== Gtf2ird1 (General transcription factor II-I repeat domain-containing protein 1) in Rattus norvegicus ==

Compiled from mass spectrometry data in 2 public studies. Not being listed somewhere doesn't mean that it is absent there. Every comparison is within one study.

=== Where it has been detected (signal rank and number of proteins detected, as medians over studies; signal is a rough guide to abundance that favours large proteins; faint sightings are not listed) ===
INS-1E cells — no. 5000 of 10000 (1 study)
heart primordium — no. 4900 of 7200 (1 study)

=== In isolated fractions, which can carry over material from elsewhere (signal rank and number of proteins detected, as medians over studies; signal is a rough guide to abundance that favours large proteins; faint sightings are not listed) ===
INS-1E cells, nucleus — no. 1200 of 9300 (1 study)

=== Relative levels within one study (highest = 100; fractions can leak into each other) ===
fractions of INS-1E cells: nucleus 100, whole 9, membranes 6

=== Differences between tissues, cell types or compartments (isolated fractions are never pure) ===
membrane fraction vs total lysate — Rattus norvegicus INS-1E cells — 1.6× lower (n=3)
nucleus vs total lysate — Rattus norvegicus INS-1E cells — 11× higher (n=3)